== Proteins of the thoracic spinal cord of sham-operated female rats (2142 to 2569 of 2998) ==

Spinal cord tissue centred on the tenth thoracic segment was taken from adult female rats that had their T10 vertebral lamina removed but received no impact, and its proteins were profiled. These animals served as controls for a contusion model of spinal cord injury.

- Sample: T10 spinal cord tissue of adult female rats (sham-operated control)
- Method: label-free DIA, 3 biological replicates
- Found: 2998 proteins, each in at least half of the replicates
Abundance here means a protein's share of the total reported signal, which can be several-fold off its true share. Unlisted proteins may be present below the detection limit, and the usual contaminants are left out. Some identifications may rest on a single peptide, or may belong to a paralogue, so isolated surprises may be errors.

rank	gene	protein	amount (ppm)	seen in
2142	Lbp	Lipopolysaccharide-binding protein	35	2/3
2143	Cald1	Non-muscle caldesmon	34	3/3
2144	Fdxr	NADPH:adrenodoxin oxidoreductase, mitochondrial	34	3/3
2145	Pcnp	PEST proteolytic signal-containing nuclear protein	34	3/3
2146	Prkag1	5'-AMP-activated protein kinase subunit gamma-1	34	3/3
2147	Fbxl16	F-box/LRR-repeat protein 16	34	3/3
2148	Timm10	Mitochondrial import inner membrane translocase subunit Tim10	34	2/3
2149	Ubxn4	UBX domain-containing protein 4	34	3/3
2150	Hikeshi	Protein Hikeshi	34	3/3
2151	Lipa	Lysosomal acid lipase/cholesteryl ester hydrolase	34	3/3
2152	Clybl	Citramalyl-CoA lyase, mitochondrial	34	3/3
2153	Skic8	Superkiller complex protein 8	34	2/3
2154	Exoc3	Exocyst complex component 3	34	3/3
2155	Habp4	Intracellular hyaluronan-binding protein 4	34	3/3
2156	Afm	Afamin	34	3/3
2157	Rnmt	mRNA cap guanine-N(7) methyltransferase	34	3/3
2158	Gpat3	Glycerol-3-phosphate acyltransferase 3	34	3/3
2159	Masp1	Mannan-binding lectin serine protease 1	33	3/3
2160	Ddx4	Probable ATP-dependent RNA helicase DDX4	33	3/3
2161	Bzw2	eIF5-mimic protein 1	33	3/3
2162	Wipi2	WD repeat domain phosphoinositide-interacting protein 2	33	2/3
2163	Ufl1	E3 UFM1-protein ligase 1	33	3/3
2164	Rasa1	Ras GTPase-activating protein 1	33	3/3
2165	Pfkfb2	6-phosphofructo-2-kinase/fructose-2,6-bisphosphatase 2	33	3/3
2166	Itm2b	Integral membrane protein 2B	33	3/3
2167	Ugt1a7	UDP-glucuronosyltransferase 1A7	33	3/3
2168	Vac14	Protein VAC14 homolog	33	3/3
2169	Ccdc22	Coiled-coil domain-containing protein 22	33	3/3
2170	Strn3	Striatin-3	33	3/3
2171	Lpcat2	Lysophosphatidylcholine acyltransferase 2	33	3/3
2172	Aldh3a1	Aldehyde dehydrogenase, dimeric NADP-preferring	33	3/3
2173	Elp5	Elongator complex protein 5	33	3/3
2174	Mrrf	Ribosome-recycling factor, mitochondrial	33	2/3
2175	Idi1	Isopentenyl-diphosphate Delta-isomerase 1	33	3/3
2176	Exoc5	Exocyst complex component 5	33	3/3
2177	Gys1	Glycogen [starch] synthase, muscle	33	3/3
2178	Galk2	N-acetylgalactosamine kinase	33	3/3
2179	Myo1e	Unconventional myosin-Ie	33	3/3
2180	Bsn	Protein bassoon	33	3/3
2181	Gosr1	Golgi SNAP receptor complex member 1	33	2/3
2182	Gabrb3	Gamma-aminobutyric acid receptor subunit beta-3	32	3/3
2183	Baiap2	BAR/IMD domain-containing adapter protein 2	32	3/3
2184	Evl	Ena/VASP-like protein	32	3/3
2185	Ddr1	Epithelial discoidin domain-containing receptor 1	32	3/3
2186	Gmppa	Mannose-1-phosphate guanylyltransferase regulatory subunit alpha	32	3/3
2187	Usp15	Ubiquitin carboxyl-terminal hydrolase 15	32	3/3
2188	Abca2	ATP-binding cassette sub-family A member 2	32	3/3
2189	Rock1	Rho-associated protein kinase 1	32	3/3
2190	Sst	Somatostatin	32	3/3
2191	Slc22a23	Solute carrier family 22 member 23	32	3/3
2192	Galns	N-acetylgalactosamine-6-sulfatase	32	3/3
2193	Ncbp2	Nuclear cap-binding protein subunit 2	32	2/3
2194	Slc7a2	Cationic amino acid transporter 2	32	3/3
2195	Chm	Rab proteins geranylgeranyltransferase component A 1	32	3/3
2196	Slc20a1	Sodium-dependent phosphate transporter 1	32	3/3
2197	Coq8b	Atypical kinase COQ8B, mitochondrial	32	3/3
2198	Scfd1	Sec1 family domain-containing protein 1	32	3/3
2199	Pik3c3	Phosphatidylinositol 3-kinase catalytic subunit type 3	32	3/3
2200	Pdlim7	PDZ and LIM domain protein 7	32	3/3
2201	Kcnj16	Inward rectifier potassium channel 16	32	3/3
2202	Tbrg4	FAST kinase domain-containing protein 4	32	3/3
2203	Dars2	Aspartate--tRNA ligase, mitochondrial	32	3/3
2204	Ralgapa1	Ral GTPase-activating protein subunit alpha-1	32	3/3
2205	Atp2c1	Calcium-transporting ATPase type 2C member 1	32	3/3
2206	Tmem186	Transmembrane protein 186	32	3/3
2207	Arhgap35	Rho GTPase-activating protein 35	32	3/3
2208	Cspg5	Chondroitin sulfate proteoglycan 5	32	3/3
2209	Fa2h	Fatty acid 2-hydroxylase	31	3/3
2210	Spast	Spastin	31	3/3
2211	Reep6	Receptor expression-enhancing protein 6	31	3/3
2212	Mxra8	Matrix remodeling-associated protein 8	31	2/3
2213	ifitm3	Interferon-induced transmembrane protein 3	31	3/3
2214	Sumo1	Small ubiquitin-related modifier 1	31	3/3
2215	Cacnb4	Voltage-dependent L-type calcium channel subunit beta-4	31	3/3
2216	Ppm1g	Protein phosphatase 1G	31	3/3
2217	Clns1a	Methylosome subunit pICln	31	3/3
2218	Copg1	Coatomer subunit gamma-1	31	3/3
2219	Tjp1	Tight junction protein ZO-1	31	3/3
2220	Lrrc8c	Volume-regulated anion channel subunit LRRC8C	31	3/3
2221	Abcf1	ATP-binding cassette sub-family F member 1	31	3/3
2222	Tpmt	Thiopurine S-methyltransferase	31	3/3
2223	Sqstm1	Sequestosome-1	31	3/3
2224	Acy3	N-acyl-aromatic-L-amino acid amidohydrolase (carboxylate-forming)	31	2/3
2225	Gabra3	Gamma-aminobutyric acid receptor subunit alpha-3	31	3/3
2226	Chga	Chromogranin-A	31	3/3
2227	Mecr	Enoyl-[acyl-carrier-protein] reductase, mitochondrial	31	3/3
2228	Pon1	Serum paraoxonase/arylesterase 1	31	3/3
2229	Tcn2	Transcobalamin-2	31	3/3
2230	Tph2	Tryptophan 5-hydroxylase 2	31	3/3
2231	Gcc2	GRIP and coiled-coil domain-containing protein 2	31	3/3
2232	Cfdp1	Craniofacial development protein 1	31	2/3
2233	Fxyd5	FXYD domain-containing ion transport regulator 5	31	2/3
2234	Hmox1	Heme oxygenase 1	31	3/3
2235	Lrrfip2	Leucine-rich repeat flightless-interacting protein 2	31	3/3
2236	B2m	Beta-2-microglobulin	31	2/3
2237	Gfm1	Elongation factor G, mitochondrial	31	3/3
2238	Maip1	m-AAA protease-interacting protein 1, mitochondrial	30	3/3
2239	Vamp8	Vesicle-associated membrane protein 8	30	3/3
2240	Asah2	Neutral ceramidase	30	3/3
2241	Q6MG12	Uncharacterized protein C6orf136 homolog	30	3/3
2242	Ccdc127	Coiled-coil domain-containing protein 127	30	3/3
2243	Osgep	tRNA N6-adenosine threonylcarbamoyltransferase	30	3/3
2244	Lysmd1	LysM and putative peptidoglycan-binding domain-containing protein 1	30	2/3
2245	Phyh	Phytanoyl-CoA dioxygenase, peroxisomal	30	2/3
2246	Serping1	Plasma protease C1 inhibitor	30	3/3
2247	Vps52	Vacuolar protein sorting-associated protein 52 homolog	30	3/3
2248	Ldlrap1	Low density lipoprotein receptor adapter protein 1	30	3/3
2249	Ada	Adenosine deaminase	30	2/3
2250	Cpd	Carboxypeptidase D	30	3/3
2251	Plcg1	1-phosphatidylinositol 4,5-bisphosphate phosphodiesterase gamma-1	30	3/3
2252	Vgf	Neurosecretory protein VGF	30	3/3
2253	Mief1	Mitochondrial dynamics protein MID51	30	3/3
2254	Prkcd	Protein kinase C delta type	30	3/3
2255	Arhgef2	Rho guanine nucleotide exchange factor 2	30	3/3
2256	Sgpp1	Sphingosine-1-phosphate phosphatase 1	29	2/3
2257	Ifi30	Gamma-interferon-inducible lysosomal thiol reductase	29	3/3
2258	Nedd4	E3 ubiquitin-protein ligase NEDD4	29	3/3
2259	Atl3	Atlastin-3	29	3/3
2260	Saraf	Store-operated calcium entry-associated regulatory factor	29	3/3
2261	Ybx1	Y-box-binding protein 1	29	3/3
2262	Cyp2d4	Cytochrome P450 2D4	29	3/3
2263	Usp4	Ubiquitin carboxyl-terminal hydrolase 4	29	3/3
2264	Chi3l1	Chitinase-3-like protein 1	29	3/3
2265	Wdr5	WD repeat-containing protein 5	29	3/3
2266	Slc35b1	Solute carrier family 35 member B1	29	2/3
2267	Smpd3	Sphingomyelin phosphodiesterase 3	29	3/3
2268	Olfm2	Noelin-2	29	2/3
2269	Sult1d1	Sulfotransferase 1 family member D1	29	3/3
2270	Tmub1	Transmembrane and ubiquitin-like domain-containing protein 1	29	2/3
2271	Zdhhc17	Palmitoyltransferase ZDHHC17	29	3/3
2272	Mtr	Methionine synthase	29	3/3
2273	Frmd8	FERM domain-containing protein 8	29	3/3
2274	Pex3	Peroxisomal biogenesis factor 3	29	3/3
2275	Qprt	Nicotinate-nucleotide pyrophosphorylase [carboxylating]	29	3/3
2276	Ptprn	Receptor-type tyrosine-protein phosphatase-like N	29	3/3
2277	Ptpn23	Tyrosine-protein phosphatase non-receptor type 23	29	3/3
2278	Mindy1	Ubiquitin carboxyl-terminal hydrolase MINDY-1	29	3/3
2279	Faah	Fatty-acid amide hydrolase 1	29	3/3
2280	Ces1c	Carboxylesterase 1C	29	3/3
2281	Ctnnd2	Catenin delta-2	29	2/3
2282	Pts	6-pyruvoyl tetrahydrobiopterin synthase	29	3/3
2283	Gpc1	Glypican-1	29	3/3
2284	Ciapin1	Anamorsin	28	3/3
2285	Eif2ak2	Interferon-induced, double-stranded RNA-activated protein kinase	28	3/3
2286	Abcc1	Multidrug resistance-associated protein 1	28	3/3
2287	Fn1	Fibronectin	28	3/3
2288	Pla2g4a	Cytosolic phospholipase A2	28	3/3
2289	Tac1	Protachykinin-1	28	3/3
2290	Tmem176b	Transmembrane protein 176B	28	2/3
2291	Ptdss2	Phosphatidylserine synthase 2	28	3/3
2292	Inpp4a	Inositol polyphosphate-4-phosphatase type I A	28	3/3
2293	Gfra1	GDNF family receptor alpha-1	28	2/3
2294	Dynlt1	Dynein light chain Tctex-type 1	28	3/3
2295	Htra1	Serine protease HTRA1	28	3/3
2296	Gstz1	Maleylacetoacetate isomerase	28	3/3
2297	Smu1	WD40 repeat-containing protein SMU1	28	3/3
2298	Nid1	Nidogen-1	28	3/3
2299	Clstn3	Calsyntenin-3	28	3/3
2300	Tecpr1	Tectonin beta-propeller repeat-containing protein 1	28	3/3
2301	Dcxr	L-xylulose reductase	28	3/3
2302	Tac3	Tachykinin-3	28	3/3
2303	Gabbr1	Gamma-aminobutyric acid type B receptor subunit 1	28	3/3
2304	Cln8	Protein CLN8	28	3/3
2305	Arfgef1	Brefeldin A-inhibited guanine nucleotide-exchange protein 1	28	3/3
2306	Ag2	Uncharacterized protein C11orf96 homolog	28	3/3
2307	Eif2b5	Translation initiation factor eIF2B subunit epsilon	28	3/3
2308	C6	Complement component C6	28	3/3
2309	Atp4a	Potassium-transporting ATPase alpha chain 1	27	3/3
2310	Lgals3bp	Galectin-3-binding protein	27	3/3
2311	Plek	Pleckstrin	27	3/3
2312	Casp3	Caspase-3	27	2/3
2313	Hsd17b8	(3R)-3-hydroxyacyl-CoA dehydrogenase	27	3/3
2314	Clvs1	Clavesin-1	27	3/3
2315	Ubac1	Ubiquitin-associated domain-containing protein 1	27	3/3
2316	Nrxn3	Neurexin-3	27	3/3
2317	Timm21	Mitochondrial import inner membrane translocase subunit Tim21	27	2/3
2318	Wdr45	WD repeat domain phosphoinositide-interacting protein 4	27	3/3
2319	Smarce1	SWI/SNF-related matrix-associated actin-dependent regulator of chromatin subfamily E member 1	27	3/3
2320	Abhd10	Palmitoyl-protein thioesterase ABHD10, mitochondrial	27	2/3
2321	Slc12a4	Solute carrier family 12 member 4	27	2/3
2322	Bag1	BAG family molecular chaperone regulator 1	27	3/3
2323	Mff	Mitochondrial fission factor	27	3/3
2324	Edf1	Endothelial differentiation-related factor 1	27	2/3
2325	Srgap2	SLIT-ROBO Rho GTPase-activating protein 2	27	3/3
2326	Armt1	Damage-control phosphatase ARMT1	27	3/3
2327	Mettl26	Methyltransferase-like 26	27	3/3
2328	Arhgap17	Rho GTPase-activating protein 17	27	3/3
2329	Pde12	2',5'-phosphodiesterase 12	27	2/3
2330	Elp2	Elongator complex protein 2	27	3/3
2331	Penk	Proenkephalin-A	27	3/3
2332	Tap1	Antigen peptide transporter 1	27	3/3
2333	Kazn	Kazrin	27	3/3
2334	Srp54	Signal recognition particle subunit SRP54	27	2/3
2335	Cpt1c	Palmitoyl thioesterase CPT1C	27	3/3
2336	Pnpla2	Patatin-like phospholipase domain-containing protein 2	27	3/3
2337	Rbm8a	RNA-binding protein 8A	27	3/3
2338	Eif2b3	Translation initiation factor eIF2B subunit gamma	27	3/3
2339	Golga4	Golgin subfamily A member 4	26	2/3
2340	Srr	Serine racemase	26	3/3
2341	Gak	Cyclin-G-associated kinase	26	3/3
2342	Tmco1	Calcium load-activated calcium channel	26	3/3
2343	Fkbp1b	Peptidyl-prolyl cis-trans isomerase FKBP1B	26	2/3
2344	Ppp1r11	E3 ubiquitin-protein ligase PPP1R11	26	3/3
2345	Mfge8	Lactadherin	26	2/3
2346	Exoc4	Exocyst complex component 4	26	3/3
2347	Pafah2	Platelet-activating factor acetylhydrolase 2, cytoplasmic	26	3/3
2348	Gpr158	Metabotropic glycine receptor	26	3/3
2349	Zfand2b	AN1-type zinc finger protein 2B	26	3/3
2350	Tmem245	Transmembrane protein 245	26	3/3
2351	Gtf2i	General transcription factor II-I	26	3/3
2352	Tom1l1	TOM1-like protein 1	26	3/3
2353	C4bpa	C4b-binding protein alpha chain	26	3/3
2354	Npl	N-acetylneuraminate lyase	26	3/3
2355	Siae	Sialate O-acetylesterase	26	3/3
2356	Psmb8	Proteasome subunit beta type-8	26	3/3
2357	Chat	Choline O-acetyltransferase	26	2/3
2358	Akt3	RAC-gamma serine/threonine-protein kinase	26	3/3
2359	Edc4	Enhancer of mRNA-decapping protein 4	26	3/3
2360	Pdp1	[Pyruvate dehydrogenase [acetyl-transferring]]-phosphatase 1, mitochondrial	26	3/3
2361	Nos1	Nitric oxide synthase 1	26	3/3
2362	Abcf3	ATP-binding cassette sub-family F member 3	26	3/3
2363	Galnt1	Polypeptide N-acetylgalactosaminyltransferase 1	26	3/3
2364	Pelo	Protein pelota homolog	26	3/3
2365	Gtf2a1	Transcription initiation factor IIA subunit 1	26	3/3
2366	Eif2b4	Translation initiation factor eIF2B subunit delta	26	3/3
2367	Far1	Fatty acyl-CoA reductase 1	26	3/3
2368	Ggact	Gamma-glutamylaminecyclotransferase	26	2/3
2369	RT1-Aw2	Class I histocompatibility antigen, Non-RT1.A alpha-1 chain	26	3/3
2370	Mb	Myoglobin	26	3/3
2371	Rcn2	Reticulocalbin-2	26	3/3
2372	Cpped1	Serine/threonine-protein phosphatase CPPED1	26	2/3
2373	Gba2	Non-lysosomal glucosylceramidase	26	3/3
2374	Snap23	Synaptosomal-associated protein 23	26	3/3
2375	Nagk	N-acetyl-D-glucosamine kinase	26	3/3
2376	Lifr	Leukemia inhibitory factor receptor	26	3/3
2377	Dmac2l	ATP synthase subunit s, mitochondrial	26	3/3
2378	Ubr4	E3 ubiquitin-protein ligase UBR4	25	3/3
2379	Arhgef9	Rho guanine nucleotide exchange factor 9	25	3/3
2380	Emc8	ER membrane protein complex subunit 8	25	3/3
2381	Pde1c	Dual specificity calcium/calmodulin-dependent 3',5'-cyclic nucleotide phosphodiesterase 1C	25	3/3
2382	Ppp6c	Serine/threonine-protein phosphatase 6 catalytic subunit	25	3/3
2383	Prkar1b	cAMP-dependent protein kinase type I-beta regulatory subunit	25	3/3
2384	Casp6	Caspase-6	25	3/3
2385	Ednrb	Endothelin receptor type B	25	2/3
2386	Ndufaf4	NADH dehydrogenase [ubiquinone] 1 alpha subcomplex assembly factor 4	25	3/3
2387	Dhodh	Dihydroorotate dehydrogenase (quinone), mitochondrial	25	3/3
2388	Agfg1	Arf-GAP domain and FG repeat-containing protein 1	25	3/3
2389	Pigs	GPI-anchor transamidase component PIGS	25	3/3
2390	Adi1	Acireductone dioxygenase	25	3/3
2391	Prrc1	Protein PRRC1	25	3/3
2392	Myo1c	Unconventional myosin-Ic	25	3/3
2393	Stx18	Syntaxin-18	25	3/3
2394	Arfgef2	Brefeldin A-inhibited guanine nucleotide-exchange protein 2	24	3/3
2395	Dagla	Diacylglycerol lipase-alpha	24	3/3
2396	Itga1	Integrin alpha-1	24	3/3
2397	Olfm1	Noelin	24	2/3
2398	Taok1	Serine/threonine-protein kinase TAO1	24	3/3
2399	Syt3	Synaptotagmin-3	24	3/3
2400	Lpp	Lipoma-preferred partner homolog	24	3/3
2401	Clcc1	Chloride channel CLIC-like protein 1	24	3/3
2402	Pik3r1	Phosphatidylinositol 3-kinase regulatory subunit alpha	24	3/3
2403	Ptprs	Receptor-type tyrosine-protein phosphatase S	24	3/3
2404	Slc12a9	Solute carrier family 12 member 9	24	3/3
2405	Col1a1	Collagen alpha-1(I) chain	24	2/3
2406	Abcb7	Iron-sulfur clusters transporter ABCB7, mitochondrial	24	3/3
2407	Cavin2	Caveolae-associated protein 2	24	3/3
2408	Ptgfrn	Prostaglandin F2 receptor negative regulator	24	2/3
2409	Vps35l	VPS35 endosomal protein-sorting factor-like	24	3/3
2410	Kifbp	KIF-binding protein	24	2/3
2411	Ttc39c	Tetratricopeptide repeat protein 39C	24	3/3
2412	Hmga1	High mobility group protein HMG-I/HMG-Y	24	2/3
2413	Top2a	DNA topoisomerase 2-alpha	24	3/3
2414	Slc38a1	Sodium-coupled neutral amino acid symporter 1	24	2/3
2415	Gbp2	Guanylate-binding protein 2	24	3/3
2416	Nt5e	5'-nucleotidase	24	3/3
2417	Macf1	Microtubule-actin cross-linking factor 1	24	3/3
2418	Daglb	Diacylglycerol lipase-beta	24	3/3
2419	Leprot	Leptin receptor gene-related protein	24	3/3
2420	Ptn	Pleiotrophin	24	3/3
2421	Ttc9c	Tetratricopeptide repeat protein 9C	24	3/3
2422	Rpl37a	Large ribosomal subunit protein eL43	24	3/3
2423	Madd	MAP kinase-activating death domain protein	23	3/3
2424	Q642A4	UPF0598 protein C8orf82 homolog	23	3/3
2425	Tor1aip1	Torsin-1A-interacting protein 1	23	3/3
2426	Coro6	Coronin-6	23	3/3
2427	Mapk12	Mitogen-activated protein kinase 12	23	3/3
2428	Spg21	Maspardin	23	3/3
2429	Cirbp	Cold-inducible RNA-binding protein	23	3/3
2430	Mboat2	Membrane-bound glycerophospholipid O-acyltransferase 2	23	3/3
2431	Qtrt1	Queuine tRNA-ribosyltransferase catalytic subunit 1	23	2/3
2432	Kxd1	KxDL motif-containing protein 1	23	3/3
2433	Smim12	Small integral membrane protein 12	23	3/3
2434	Mrc2	C-type mannose receptor 2	23	3/3
2435	Mpdz	Multiple PDZ domain protein	23	3/3
2436	Btd	Biotinidase	23	3/3
2437	Nup210	Nuclear pore membrane glycoprotein 210	23	3/3
2438	Phyhd1	Phytanoyl-CoA dioxygenase domain-containing protein 1	23	3/3
2439	Mtmr6	Phosphatidylinositol-3,5-bisphosphate 3-phosphatase MTMR6	23	3/3
2440	Arhgap44	Rho GTPase-activating protein 44	23	3/3
2441	Bin2	Bridging integrator 2	23	3/3
2442	Xdh	Xanthine dehydrogenase/oxidase	23	3/3
2443	Ppp1r9b	Neurabin-2	23	3/3
2444	Usp54	Ubiquitin carboxyl-terminal hydrolase 54	23	3/3
2445	As3mt	Arsenite methyltransferase	23	3/3
2446	Dnase2	Deoxyribonuclease-2-alpha	23	2/3
2447	Tes	Testin	23	3/3
2448	Cog7	Conserved oligomeric Golgi complex subunit 7	23	3/3
2449	Creld2	Protein disulfide isomerase Creld2	23	3/3
2450	Cdc5l	Cell division cycle 5-like protein	23	3/3
2451	Nup62	Nuclear pore glycoprotein p62	23	3/3
2452	Rgs10	Regulator of G-protein signaling 10	23	3/3
2453	Mtor	Serine/threonine-protein kinase mTOR	23	3/3
2454	Stk10	Serine/threonine-protein kinase 10	23	3/3
2455	Ip6k1	Inositol hexakisphosphate kinase 1	23	3/3
2456	Cc2d1a	Coiled-coil and C2 domain-containing protein 1A	23	3/3
2457	Snx16	Sorting nexin-16	23	3/3
2458	Gpsm1	G-protein-signaling modulator 1	22	3/3
2459	Acadsb	Short/branched chain specific acyl-CoA dehydrogenase, mitochondrial	22	2/3
2460	Tpr	Nucleoprotein TPR	22	3/3
2461	Mfn1	Mitofusin-1	22	3/3
2462	Taco1	Translational activator of cytochrome c oxidase 1	22	3/3
2463	Nup155	Nuclear pore complex protein Nup155	22	2/3
2464	Fam136a	Protein FAM136A	22	3/3
2465	Apcs	Serum amyloid P-component	22	3/3
2466	Lmbrd1	Lysosomal cobalamin transport escort protein LMBD1	22	3/3
2467	Oscp1	Protein OSCP1	22	3/3
2468	Elp6	Elongator complex protein 6	22	3/3
2469	Elp1	Elongator complex protein 1	22	3/3
2470	Lrrfip1	Leucine-rich repeat flightless-interacting protein 1	22	3/3
2471	Kcna6	Potassium voltage-gated channel subfamily A member 6	22	3/3
2472	Sorbs1	Sorbin and SH3 domain-containing protein 1	22	2/3
2473	Abhd5	1-acylglycerol-3-phosphate O-acyltransferase ABHD5	22	3/3
2474	Frrs1l	DOMON domain-containing protein FRRS1L	22	2/3
2475	Slc20a2	Sodium-dependent phosphate transporter 2	22	3/3
2476	Chdh	Choline dehydrogenase, mitochondrial	22	3/3
2477	Arl5a	ADP-ribosylation factor-like protein 5A	22	3/3
2478	Tmem38a	Trimeric intracellular cation channel type A	22	3/3
2479	Tmbim6	Bax inhibitor 1	22	3/3
2480	Serpine2	Glia-derived nexin	22	3/3
2481	Ccdc91	Coiled-coil domain-containing protein 91	22	3/3
2482	Nucb2	Nucleobindin-2	22	3/3
2483	Fez1	Fasciculation and elongation protein zeta-1	22	2/3
2484	Mipep	Mitochondrial intermediate peptidase	21	2/3
2485	Pter	N-acetyltaurine hydrolase	21	3/3
2486	Lrrc8d	Volume-regulated anion channel subunit LRRC8D	21	3/3
2487	Ctps2	CTP synthase 2	21	3/3
2488	Capn5	Calpain-5	21	3/3
2489	Slc4a2	Anion exchange protein 2	21	3/3
2490	Dnajc16	DnaJ homolog subfamily C member 16	21	3/3
2491	Dcaf8	DDB1- and CUL4-associated factor 8	21	3/3
2492	Tnfaip8l2	Tumor necrosis factor alpha-induced protein 8-like protein 2	21	2/3
2493	Gmfg	Glia maturation factor gamma	21	2/3
2494	Nup58	Nucleoporin p58/p45	21	3/3
2495	Pdlim1	PDZ and LIM domain protein 1	21	3/3
2496	Nptxr	Neuronal pentraxin receptor	21	3/3
2497	Poglut3	Protein O-glucosyltransferase 3	21	3/3
2498	Cacnb3	Voltage-dependent L-type calcium channel subunit beta-3	21	3/3
2499	Ago2	Protein argonaute-2	21	3/3
2500	P01883	Ig delta chain C region	21	2/3
2501	Srsf5	Serine/arginine-rich splicing factor 5	21	2/3
2502	Rffl	E3 ubiquitin-protein ligase rififylin	21	3/3
2503	Arhgef7	Rho guanine nucleotide exchange factor 7	21	3/3
2504	Slc9a1	Sodium/hydrogen exchanger 1	21	3/3
2505	Ncbp1	Nuclear cap-binding protein subunit 1	21	2/3
2506	Chkb	Choline/ethanolamine kinase	21	3/3
2507	Lypd1	Ly6/PLAUR domain-containing protein 1	21	3/3
2508	Tmod1	Tropomodulin-1	20	3/3
2509	Txn2	Thioredoxin, mitochondrial	20	3/3
2510	Magi1	Membrane-associated guanylate kinase, WW and PDZ domain-containing protein 1	20	3/3
2511	Insr	Insulin receptor	20	3/3
2512	Pip4p2	Type 2 phosphatidylinositol 4,5-bisphosphate 4-phosphatase	20	3/3
2513	Pex14	Peroxisomal membrane protein PEX14	20	3/3
2514	Aplnr	Apelin receptor	20	3/3
2515	Lamb2	Laminin subunit beta-2	20	3/3
2516	Scly	Selenocysteine lyase	20	3/3
2517	Crot	Peroxisomal carnitine O-octanoyltransferase	20	3/3
2518	Shtn1	Shootin-1	20	3/3
2519	Trpv2	Transient receptor potential cation channel subfamily V member 2	20	3/3
2520	Ppp1r1b	Protein phosphatase 1 regulatory subunit 1B	20	3/3
2521	Napepld	N-acyl-phosphatidylethanolamine-hydrolyzing phospholipase D	20	3/3
2522	Sf3b4	Splicing factor 3B subunit 4	20	3/3
2523	Tmem41b	Transmembrane protein 41B	20	3/3
2524	Pofut1	GDP-fucose protein O-fucosyltransferase 1	20	2/3
2525	Erc1	ELKS/Rab6-interacting/CAST family member 1	20	3/3
2526	Matk	Megakaryocyte-associated tyrosine-protein kinase	20	3/3
2527	Plekhd1	Pleckstrin homology domain-containing family D member 1	20	2/3
2528	Cpb2	Carboxypeptidase B2	20	3/3
2529	Atg5	Autophagy protein 5	20	3/3
2530	Acap2	Arf-GAP with coiled-coil, ANK repeat and PH domain-containing protein 2	20	2/3
2531	Bace1	Beta-secretase 1	20	2/3
2532	Arhgef37	Rho guanine nucleotide exchange factor 37	20	2/3
2533	Stk3	Serine/threonine-protein kinase 3	20	3/3
2534	Herc4	Probable E3 ubiquitin-protein ligase HERC4	20	2/3
2535	Smc1a	Structural maintenance of chromosomes protein 1A	20	3/3
2536	Nup35	Nucleoporin NUP35	20	3/3
2537	Emd	Emerin	20	3/3
2538	Abhd17b	Alpha/beta hydrolase domain-containing protein 17B	20	3/3
2539	Lyrm1	LYR motif-containing protein 1	20	3/3
2540	Bpnt2	Golgi-resident adenosine 3',5'-bisphosphate 3'-phosphatase	20	3/3
2541	Apbb1	Amyloid beta precursor protein binding family B member 1	20	3/3
2542	Tsc22d4	TSC22 domain family protein 4	20	2/3
2543	Gabarap	Gamma-aminobutyric acid receptor-associated protein	20	2/3
2544	Ireb2	Iron-responsive element-binding protein 2	20	3/3
2545	Yipf5	Protein YIPF5	20	3/3
2546	Grp	Gastrin-releasing peptide	20	3/3
2547	Col1a2	Collagen alpha-2(I) chain	20	3/3
2548	Arhgef1	Rho guanine nucleotide exchange factor 1	20	2/3
2549	Sppl2b	Signal peptide peptidase-like 2B	20	3/3
2550	Dnajc8	DnaJ homolog subfamily C member 8	20	2/3
2551	Arg1	Arginase-1	20	3/3
2552	Ppp4c	Serine/threonine-protein phosphatase 4 catalytic subunit	19	3/3
2553	Smad4	Mothers against decapentaplegic homolog 4	19	2/3
2554	Ciao1	Probable cytosolic iron-sulfur protein assembly protein CIAO1	19	3/3
2555	Prune2	Protein prune homolog 2	19	2/3
2556	Pgap1	GPI inositol-deacylase	19	3/3
2557	Tmem147	BOS complex subunit TMEM147	19	3/3
2558	Ctnnbl1	Beta-catenin-like protein 1	19	3/3
2559	Phldb1	Pleckstrin homology-like domain family B member 1	19	3/3
2560	Cyld	Ubiquitin carboxyl-terminal hydrolase CYLD	19	3/3
2561	Snap29	Synaptosomal-associated protein 29	19	3/3
2562	Babam2	BRISC and BRCA1-A complex member 2	19	2/3
2563	Akr1c15	Aldo-keto reductase family 1 member C15	19	3/3
2564	Pip5k1a	Phosphatidylinositol 4-phosphate 5-kinase type-1 alpha	19	2/3
2565	Enpp1	Ectonucleotide pyrophosphatase/phosphodiesterase family member 1	19	3/3
2566	Cfi	Complement factor I	19	3/3
2567	Itpkb	Inositol-trisphosphate 3-kinase B	19	2/3
2568	Ptpre	Receptor-type tyrosine-protein phosphatase epsilon	19	3/3
2569	Vcam1	Vascular cell adhesion protein 1	19	3/3